Title: Urinary bacteria-related metabolites in gallstone patients with the Liver-Gallbladder Damp-Heat pattern compared with healthy adults

Targeted measurements of urinary metabolites linked to gut bacteria and tryptophan metabolism were compared between two groups. One group was adults with gallstones classified by traditional Chinese medicine as the 'Liver-Gallbladder Damp-Heat' syndrome, a pattern associated with signs such as jaundice, bitter taste and inflammation. The other group was healthy adults. The kynurenine pathway breaks tryptophan down via N-formylkynurenine to kynurenine and then 3-hydroxykynurenine, and is induced by inflammation.

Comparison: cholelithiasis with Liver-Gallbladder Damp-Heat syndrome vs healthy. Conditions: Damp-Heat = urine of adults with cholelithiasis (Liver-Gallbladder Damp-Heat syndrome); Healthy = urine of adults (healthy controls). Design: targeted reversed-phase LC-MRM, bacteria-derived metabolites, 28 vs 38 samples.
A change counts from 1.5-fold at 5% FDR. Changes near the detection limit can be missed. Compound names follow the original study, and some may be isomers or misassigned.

Of 39 compounds tested, 5 were higher and none lower in “Damp-Heat” than in “Healthy”.

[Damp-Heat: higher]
- Kynurenine: 4.7x, 27/28 agree
- 3-Hydroxykynurenine: 2.7x, 23/28 agree
- Tryptophan: 2.5x, 25/28 agree
- Spermidine: 2.1x, 24/28 agree
- N-Formylkynurenine: 2.1x, 21/28 agree

Most of the metabolites that are higher in patients lie on a single route: tryptophan, N-formylkynurenine, kynurenine and 3-hydroxykynurenine. Kynurenine shows the largest rise. The polyamine spermidine is also higher. The 38 healthy replicates come from 33 individuals, so some are repeats.